**Bordetella pertussis ldcA – Muramoyltetrapeptide carboxypeptidase**

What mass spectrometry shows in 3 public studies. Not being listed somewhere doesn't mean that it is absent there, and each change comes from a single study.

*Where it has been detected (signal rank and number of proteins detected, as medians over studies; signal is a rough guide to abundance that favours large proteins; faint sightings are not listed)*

* cultured cells [no. 900 of 1900 (2 studies, 870 to 940)]

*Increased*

* Bordetella pertussis Tohama I cultured in Steiner-Scholte medium; iron-depleted vs iron-replete medium, wild type: 4.1-fold (n=4)
* Bordetella pertussis Tohama I cultured in Steiner-Scholte medium; iron-depleted vs iron-replete medium, hfq mutant: 11-fold (n=4)

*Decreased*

* Bordetella pertussis Tohama I cultured in Steiner-Scholte medium; hfq deletion vs wild type, both in iron-replete medium: 2.7-fold (n=4)